Sus scrofa Nicotinate-nucleotide pyrophosphorylase [carboxylating] (QPRT) [I3LK75]

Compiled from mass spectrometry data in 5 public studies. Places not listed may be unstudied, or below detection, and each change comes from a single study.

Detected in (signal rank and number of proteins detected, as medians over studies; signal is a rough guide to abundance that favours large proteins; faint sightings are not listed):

* liver	rank 210 of 1500 (1 study)
* liver	rank 340 of 3700 (2 studies, 240 to 440)
* kidney	rank 440 of 3300 (1 study)

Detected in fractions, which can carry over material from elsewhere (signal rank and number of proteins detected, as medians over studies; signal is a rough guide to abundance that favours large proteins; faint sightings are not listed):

* kidney, cytosol	rank 210 of 1600 (1 study)
* liver, cytosol	rank 350 of 1300 (1 study)